Title: Uncharacterized HTH-type transcriptional regulator YfhH (yfhH) in Escherichia coli

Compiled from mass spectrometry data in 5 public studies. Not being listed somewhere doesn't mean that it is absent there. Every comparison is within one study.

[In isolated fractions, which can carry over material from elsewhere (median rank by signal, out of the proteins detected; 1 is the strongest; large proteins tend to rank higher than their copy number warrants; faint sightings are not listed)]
- cultured cells, inclusion bodies [#100 of 1100 (1 study)]

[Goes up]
- periplasmic hGH production (Hbp signal peptide) vs empty vector, in Escherichia coli W3110 Δrha cells carrying a rhamnose-inducible expression vector, grown in LB: quantified only in Hbp-hGH (n=3)

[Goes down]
- valine added vs no addition, editing-deficient IleRS, in Escherichia coli K-12 cells: quantified only in ed blank (n=4)
- hfq deletion vs wild type, in Escherichia coli K-12 MG1655 cells grown in Gutnick minimal medium and nitrogen-starved for 24 h: 1.5× (n=3)

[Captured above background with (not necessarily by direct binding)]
- RpoB-SPA pull-down vs untagged K12 mock pull-down, in anti-FLAG pull-downs from Escherichia coli K12 lysate with TEV elution: quantified only in RpoB bait (n=3, technical repeats)